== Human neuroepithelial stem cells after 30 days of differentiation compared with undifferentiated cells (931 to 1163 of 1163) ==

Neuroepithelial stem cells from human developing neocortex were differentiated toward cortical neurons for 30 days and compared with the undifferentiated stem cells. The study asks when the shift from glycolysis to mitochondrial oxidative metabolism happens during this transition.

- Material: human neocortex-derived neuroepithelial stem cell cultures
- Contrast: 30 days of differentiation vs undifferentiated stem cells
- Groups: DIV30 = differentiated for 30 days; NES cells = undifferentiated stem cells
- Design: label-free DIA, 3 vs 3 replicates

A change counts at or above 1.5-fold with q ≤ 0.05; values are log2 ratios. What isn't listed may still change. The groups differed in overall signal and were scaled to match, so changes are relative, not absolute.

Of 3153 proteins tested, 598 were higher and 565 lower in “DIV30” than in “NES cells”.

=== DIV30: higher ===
symbol	protein	log2_ratio	consistent_replicates
BCKDHB	2-oxoisovalerate dehydrogenase subunit beta, mitochondrial	+0.9	3/3
FNBP1	Formin-binding protein 1	+0.9	3/3
SFXN1	Sideroflexin-1	+0.9	3/3
KIF2A	Kinesin-like protein KIF2A	+0.9	3/3
ACAA2	3-ketoacyl-CoA thiolase, mitochondrial	+0.9	3/3
ATP5F1B	ATP synthase F(1) complex subunit beta, mitochondrial	+0.9	3/3
GSTT1	Glutathione S-transferase theta-1	+0.9	3/3
AASS	Alpha-aminoadipic semialdehyde synthase, mitochondrial	+0.9	3/3
PPT1	Palmitoyl-protein thioesterase 1	+0.9	3/3
RAB2B	Ras-related protein Rab-2B	+0.9	3/3
PSAT1	Phosphoserine aminotransferase	+0.9	3/3
DCXR	L-xylulose reductase	+0.9	3/3
LGALS3BP	Galectin-3-binding protein	+0.9	3/3
RMDN3	Regulator of microtubule dynamics protein 3	+0.9	3/3
UFL1	E3 UFM1-protein ligase 1	+0.9	3/3
SLC44A2	Choline transporter-like protein 2	+0.9	3/3
ATP13A1	Endoplasmic reticulum transmembrane helix translocase	+0.9	3/3
STXBP1	Syntaxin-binding protein 1	+0.9	3/3
MACROH2A1	Core histone macro-H2A.1	+0.9	3/3
SUCLG1	Succinate--CoA ligase [ADP/GDP-forming] subunit alpha, mitochondrial	+0.9	3/3
PDHX	Pyruvate dehydrogenase protein X component, mitochondrial	+0.8	3/3
PDPR	Pyruvate dehydrogenase phosphatase regulatory subunit, mitochondrial	+0.8	3/3
SRI	Sorcin	+0.8	3/3
SLC30A1	Proton-coupled zinc antiporter SLC30A1	+0.8	3/3
ATL1	Atlastin-1	+0.8	3/3
SPR	Sepiapterin reductase	+0.8	3/3
TUBB8	Tubulin beta-8 chain	+0.8	3/3
GATD1	Glutamine amidotransferase-like class 1 domain-containing protein 1	+0.8	3/3
MICOS10	MICOS complex subunit MIC10	+0.8	3/3
ACADM	Medium-chain specific acyl-CoA dehydrogenase, mitochondrial	+0.8	3/3
SRR	Serine racemase	+0.8	3/3
HNRNPLL	Heterogeneous nuclear ribonucleoprotein L-like	+0.8	3/3
RO60	RNA-binding protein RO60	+0.8	3/3
DNAJC10	DnaJ homolog subfamily C member 10	+0.8	3/3
MDH2	Malate dehydrogenase, mitochondrial	+0.8	3/3
XPNPEP1	Xaa-Pro aminopeptidase 1	+0.8	3/3
DHRS4L2	Dehydrogenase/reductase SDR family member 4-like 2	+0.8	3/3
AP2M1	AP-2 complex subunit mu	+0.8	3/3
OAT	Ornithine aminotransferase, mitochondrial	+0.8	3/3
HNRNPF	Heterogeneous nuclear ribonucleoprotein F	+0.8	3/3
IDH3A	Isocitrate dehydrogenase [NAD] subunit alpha, mitochondrial	+0.8	3/3
GOT2	Aspartate aminotransferase, mitochondrial	+0.8	3/3
AHCYL1	S-adenosylhomocysteine hydrolase-like protein 1	+0.8	3/3
ECHS1	Enoyl-CoA hydratase, mitochondrial	+0.8	3/3
PAXX	Protein PAXX	+0.8	3/3
CRYZ	Quinone oxidoreductase	+0.8	3/3
MTX3	Metaxin-3	+0.8	3/3
FUNDC2	FUN14 domain-containing protein 2	+0.8	3/3
MDP1	Magnesium-dependent phosphatase 1	+0.8	3/3
AGL	Glycogen debranching enzyme	+0.8	3/3
DLST	Dihydrolipoyllysine-residue succinyltransferase component of 2-oxoglutarate dehydrogenase complex, mitochondrial	+0.8	3/3
MRPS35	Small ribosomal subunit protein mS35	+0.8	3/3
FH	Fumarate hydratase, mitochondrial	+0.8	3/3
MYCBP2	E3 ubiquitin-protein ligase MYCBP2	+0.8	3/3
PPM1B	Protein phosphatase 1B	+0.8	3/3
PRDX6	Peroxiredoxin-6	+0.8	3/3
PPIL3	Peptidyl-prolyl cis-trans isomerase-like 3	+0.8	3/3
PPP3CA	Protein phosphatase 3 catalytic subunit alpha	+0.8	3/3
CACNA2D1	Voltage-dependent calcium channel subunit alpha-2/delta-1	+0.8	3/3
SEPTIN10	Septin-10	+0.8	3/3
ATP5F1C	ATP synthase F(1) complex subunit gamma, mitochondrial	+0.8	3/3
ERP29	Endoplasmic reticulum resident protein 29	+0.8	3/3
ALDH1A1	Aldehyde dehydrogenase 1A1	+0.8	3/3
LACTB	Serine beta-lactamase-like protein LACTB, mitochondrial	+0.8	3/3
UQCRFS1	Cytochrome b-c1 complex subunit Rieske, mitochondrial	+0.8	3/3
MAGED4	Melanoma-associated antigen D4	+0.8	3/3
GNL1	Guanine nucleotide-binding protein-like 1	+0.8	3/3
PRKCA	Protein kinase C alpha type	+0.8	3/3
ATP5PO	ATP synthase peripheral stalk subunit OSCP, mitochondrial	+0.7	3/3
THOC2	THO complex subunit 2	+0.7	3/3
MRPL41	Large ribosomal subunit protein mL41	+0.7	3/3
DNPEP	Aspartyl aminopeptidase	+0.7	3/3
ACAT1	Acetyl-CoA acetyltransferase, mitochondrial	+0.7	3/3
CUL5	Cullin-5	+0.7	3/3
LARS2	Leucine--tRNA ligase, mitochondrial	+0.7	3/3
MTX1	Metaxin-1	+0.7	3/3
FAM98B	Protein FAM98B	+0.7	3/3
NEU1	Sialidase-1	+0.7	3/3
ATRN	Attractin	+0.7	3/3
TOM1	Target of Myb1 membrane trafficking protein	+0.7	3/3
AP2A2	AP-2 complex subunit alpha-2	+0.7	3/3
TFAM	Transcription factor A, mitochondrial	+0.7	3/3
KIF5A	Kinesin heavy chain isoform 5A	+0.7	3/3
FUBP3	Far upstream element-binding protein 3	+0.7	3/3
STX12	Syntaxin-12	+0.7	3/3
SLC25A22	Mitochondrial glutamate carrier 1	+0.7	3/3
TMED7	Transmembrane emp24 domain-containing protein 7	+0.7	3/3
NDUFS6	NADH dehydrogenase [ubiquinone] iron-sulfur protein 6, mitochondrial	+0.7	3/3
FDX1	Adrenodoxin, mitochondrial	+0.7	3/3
SART3	Spliceosome associated factor 3, U4/U6 recycling protein	+0.7	3/3
ST13	Hsc70-interacting protein	+0.7	3/3
NDUFV1	NADH dehydrogenase [ubiquinone] flavoprotein 1, mitochondrial	+0.7	3/3
MLEC	Malectin	+0.7	3/3
MBOAT2	Membrane-bound glycerophospholipid O-acyltransferase 2	+0.7	3/3
EIF4A2	Eukaryotic initiation factor 4A-II	+0.7	3/3
PNPLA6	Patatin-like phospholipase domain-containing protein 6	+0.7	3/3
CDK5RAP3	CDK5 regulatory subunit-associated protein 3	+0.7	3/3
SUN1	SUN domain-containing protein 1	+0.7	3/3
DHRS4	Dehydrogenase/reductase SDR family member 4	+0.7	3/3
PDHA1	Pyruvate dehydrogenase E1 component subunit alpha, somatic form, mitochondrial	+0.7	3/3
EFHD2	EF-hand domain-containing protein D2	+0.7	3/3
ALDH2	Aldehyde dehydrogenase, mitochondrial	+0.7	3/3
HSD17B10	3-hydroxyacyl-CoA dehydrogenase type-2	+0.7	3/3
SSB	Lupus La protein	+0.7	3/3
SPNS1	Protein spinster homolog 1	+0.7	3/3
STON1	Stonin-1	+0.7	3/3
LANCL1	Glutathione S-transferase LANCL1	+0.7	3/3
NTPCR	Cancer-related nucleoside-triphosphatase	+0.7	3/3
WNK1	Serine/threonine-protein kinase WNK1	+0.7	3/3
SUCLG2	Succinate--CoA ligase [GDP-forming] subunit beta, mitochondrial	+0.6	3/3
GPHN	Gephyrin	+0.6	3/3
GMPR2	GMP reductase 2	+0.6	3/3
TSFM	Elongation factor Ts, mitochondrial	+0.6	3/3
SCRIB	Protein scribble homolog	+0.6	3/3
AK3	GTP:AMP phosphotransferase AK3, mitochondrial	+0.6	3/3
PURB	Transcriptional regulator protein Pur-beta	+0.6	3/3
KTN1	Kinectin	+0.6	3/3
SH3PXD2B	SH3 and PX domain-containing protein 2B	+0.6	3/3
NHERF1	Na(+)/H(+) exchange regulatory cofactor NHE-RF1	+0.6	3/3
PLOD2	Procollagen-lysine,2-oxoglutarate 5-dioxygenase 2	+0.6	3/3
PDCD6	Programmed cell death protein 6	+0.6	3/3
POR	NADPH--cytochrome P450 reductase	+0.6	3/3
GNPAT	Dihydroxyacetone phosphate acyltransferase	+0.6	3/3
RUFY1	RUN and FYVE domain-containing protein 1	+0.6	3/3
MRPL22	Large ribosomal subunit protein uL22m	+0.6	3/3
EMC3	ER membrane protein complex subunit 3	+0.6	3/3
MTOR	Serine/threonine-protein kinase mTOR	+0.6	3/3
ENO2	Gamma-enolase	+0.6	3/3
CNP	2',3'-cyclic-nucleotide 3'-phosphodiesterase	+0.6	3/3
HNRNPR	Heterogeneous nuclear ribonucleoprotein R	+0.6	3/3
CUL4B	Cullin-4B	+0.6	3/3
GSDME	Gasdermin-E	+0.6	3/3
PPP1R2	Protein phosphatase inhibitor 2	+0.6	3/3

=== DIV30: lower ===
symbol	protein_name	log2_ratio	consistent_replicates
YWHAQ	14-3-3 protein theta	-0.8	3/3
EVL	Ena/VASP-like protein	-0.8	3/3
HACD2	Very-long-chain (3R)-3-hydroxyacyl-CoA dehydratase 2	-0.8	3/3
UBQLN2	Ubiquilin-2	-0.8	3/3
RPL13A	Large ribosomal subunit protein uL13	-0.7	3/3
EIF6	Eukaryotic translation initiation factor 6	-0.7	3/3
PRMT1	Protein arginine N-methyltransferase 1	-0.7	3/3
MMS19	MMS19 nucleotide excision repair protein homolog	-0.7	3/3
RBPJ	Recombining binding protein suppressor of hairless	-0.7	3/3
RPL24	Large ribosomal subunit protein eL24	-0.7	3/3
SHTN1	Shootin-1	-0.7	3/3
INPPL1	Phosphatidylinositol 3,4,5-trisphosphate 5-phosphatase 2	-0.7	3/3
INF2	Inverted formin-2	-0.7	3/3
GART	Trifunctional purine biosynthetic protein adenosine-3	-0.7	3/3
FLOT2	Flotillin-2	-0.7	3/3
RPL7A	Large ribosomal subunit protein eL8	-0.7	3/3
HSP90AB1	Heat shock protein HSP 90-beta	-0.7	3/3
ZC3HAV1	Zinc finger CCCH-type antiviral protein 1	-0.7	3/3
ARPC2	Actin-related protein 2/3 complex subunit 2	-0.7	3/3
PRDX4	Peroxiredoxin-4	-0.7	3/3
SLC35B2	Adenosine 3'-phospho 5'-phosphosulfate transporter 1	-0.7	3/3
ABCE1	ATP-binding cassette sub-family E member 1	-0.7	3/3
CAST	Calpastatin	-0.7	3/3
TNPO3	Transportin-3	-0.7	3/3
MAP4	Microtubule-associated protein 4	-0.7	3/3
RPL10A	Large ribosomal subunit protein uL1	-0.7	3/3
RPL35A	Large ribosomal subunit protein eL33	-0.7	3/3
PPP1CA	Serine/threonine-protein phosphatase PP1-alpha catalytic subunit	-0.7	3/3
RACK1	Small ribosomal subunit protein RACK1	-0.7	3/3
RPSA	Small ribosomal subunit protein uS2	-0.7	3/3
HDLBP	Vigilin	-0.7	3/3
FAH	Fumarylacetoacetase	-0.7	3/3
CCT5	T-complex protein 1 subunit epsilon	-0.7	3/3
SRRM1	Serine/arginine repetitive matrix protein 1	-0.7	3/3
EEF1G	Elongation factor 1-gamma	-0.7	3/3
EIF3E	Eukaryotic translation initiation factor 3 subunit E	-0.7	3/3
RPL13AP3	Putative ribosomal protein uL13-like	-0.7	3/3
ATP1B3	Sodium/potassium-transporting ATPase subunit beta-3	-0.7	3/3
PTK7	Inactive tyrosine-protein kinase 7	-0.7	3/3
XPO5	Exportin-5	-0.7	3/3
RPS16	Small ribosomal subunit protein uS9	-0.7	3/3
SARNP	SAP domain-containing ribonucleoprotein	-0.7	3/3
RAB3GAP2	Rab3 GTPase-activating protein non-catalytic subunit	-0.7	3/3
RBBP7	Histone-binding protein RBBP7	-0.7	3/3
TPI1	Triosephosphate isomerase	-0.7	3/3
CLASP1	CLIP-associating protein 1	-0.7	3/3
MRI1	Methylthioribose-1-phosphate isomerase	-0.7	3/3
ARHGAP18	Rho GTPase-activating protein 18	-0.7	3/3
MSH2	DNA mismatch repair protein Msh2	-0.7	3/3
SLC12A2	Solute carrier family 12 member 2	-0.7	3/3
PAIP1	Polyadenylate-binding protein-interacting protein 1	-0.7	3/3
EIF3K	Eukaryotic translation initiation factor 3 subunit K	-0.7	3/3
DNAJB1	DnaJ homolog subfamily B member 1	-0.7	3/3
NUP210	Nuclear pore membrane glycoprotein 210	-0.7	3/3
SRRM2	Serine/arginine repetitive matrix protein 2	-0.7	3/3
TSG101	Tumor susceptibility gene 101 protein	-0.7	3/3
NEFM	Neurofilament medium polypeptide	-0.7	3/3
LDHB	L-lactate dehydrogenase B chain	-0.7	3/3
NAPG	Gamma-soluble NSF attachment protein	-0.7	3/3
CAPNS1	Calpain small subunit 1	-0.7	3/3
EML1	Echinoderm microtubule-associated protein-like 1	-0.7	3/3
ATIC	Bifunctional purine biosynthesis protein ATIC	-0.7	3/3
RPL36	Large ribosomal subunit protein eL36	-0.6	3/3
RPL27A	Large ribosomal subunit protein uL15	-0.6	3/3
ARFGAP3	ADP-ribosylation factor GTPase-activating protein 3	-0.6	3/3
ANXA11	Annexin A11	-0.6	3/3
EMD	Emerin	-0.6	3/3
SRP68	Signal recognition particle subunit SRP68	-0.6	3/3
RPL9	Large ribosomal subunit protein uL6	-0.6	3/3
DBI	Acyl-CoA-binding protein	-0.6	3/3
RPL11	Large ribosomal subunit protein uL5	-0.6	3/3
CYB5B	Cytochrome b5 type B	-0.6	3/3
FKBP9	Peptidyl-prolyl cis-trans isomerase FKBP9	-0.6	3/3
SPTLC1	Serine palmitoyltransferase 1	-0.6	3/3
ERLIN1	Erlin-1	-0.6	3/3
ARF4	ADP-ribosylation factor 4	-0.6	3/3
DIS3	Exosome complex exonuclease RRP44	-0.6	3/3
SEPTIN9	Septin-9	-0.6	3/3
MAGED1	Melanoma-associated antigen D1	-0.6	3/3
CCT6B	T-complex protein 1 subunit zeta-2	-0.6	3/3
RIC8A	Chaperone Ric-8A	-0.6	3/3
SUPT16H	FACT complex subunit SPT16	-0.6	3/3
AP1M1	AP-1 complex subunit mu-1	-0.6	3/3
SBDS	Ribosome maturation protein SBDS	-0.6	3/3
LMNB1	Lamin-B1	-0.6	3/3
RPS4X	Small ribosomal subunit protein eS4, X isoform	-0.6	3/3
PPIB	Peptidyl-prolyl cis-trans isomerase B	-0.6	3/3
PHF5A	PHD finger-like domain-containing protein 5A	-0.6	3/3
FXR2	RNA-binding protein FXR2	-0.6	3/3
PICALM	Phosphatidylinositol-binding clathrin assembly protein	-0.6	3/3
APPL1	DCC-interacting protein 13-alpha	-0.6	3/3
ALCAM	CD166 antigen	-0.6	3/3
RABGAP1	Rab GTPase-activating protein 1	-0.6	3/3
DBN1	Drebrin	-0.6	3/3
PPA1	Inorganic pyrophosphatase	-0.6	3/3
RPS8	Small ribosomal subunit protein eS8	-0.6	3/3
RBBP4	Histone-binding protein RBBP4	-0.6	3/3
RPS3	Small ribosomal subunit protein uS3	-0.6	3/3
MARCKS	Myristoylated alanine-rich C-kinase substrate	-0.6	3/3
CAPN2	Calpain-2 catalytic subunit	-0.6	3/3